## Mycobacterium tuberculosis espG5, ESX-5 secretion-associated protein EspG5

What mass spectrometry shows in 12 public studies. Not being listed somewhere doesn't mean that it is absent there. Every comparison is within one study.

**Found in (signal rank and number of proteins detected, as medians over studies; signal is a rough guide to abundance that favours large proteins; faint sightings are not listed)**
* cultured cells: rank 340 of 2000 (11 studies, middle half 280 to 390)

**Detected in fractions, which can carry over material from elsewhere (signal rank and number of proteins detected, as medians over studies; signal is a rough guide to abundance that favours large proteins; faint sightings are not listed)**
* cultured cells, culture medium: rank 220 of 780 (1 study)

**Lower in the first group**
* acid stress pH 4.5 vs pH 6.5 — culture filtrate of Mycobacterium tuberculosis clinical isolate S169 cultures — 3.1-fold (n=3)